**Amuc_1741 UTP--glucose-1-phosphate uridylyltransferase, Akkermansia muciniphila**

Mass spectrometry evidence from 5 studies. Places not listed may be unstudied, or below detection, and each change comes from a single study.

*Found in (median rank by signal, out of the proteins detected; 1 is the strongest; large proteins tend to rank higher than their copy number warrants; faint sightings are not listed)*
cultured cells | rank 250 of 710 (3 studies, 230 to 260)
feces (Mus musculus with Bacteroides caecimuris with Akkermansia muciniphila) | rank 2700 of 3900 (1 study)

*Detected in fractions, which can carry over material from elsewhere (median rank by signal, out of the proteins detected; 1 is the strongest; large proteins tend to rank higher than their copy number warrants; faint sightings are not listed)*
cultured cells, EV-free supernatant | rank 170 of 1000 (1 study)

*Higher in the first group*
added Akkermansia muciniphila vs Bacteroides caecimuris alone, in control mice [feces of gnotobiotic mice colonized with Bacteroides caecimuris]: quantified only in wild type, +Akkermansia (n=6)

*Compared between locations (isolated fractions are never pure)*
extracellular vesicles vs EV-free supernatant [secreted fractions of Akkermansia muciniphila culture medium]: 28× lower (n=3)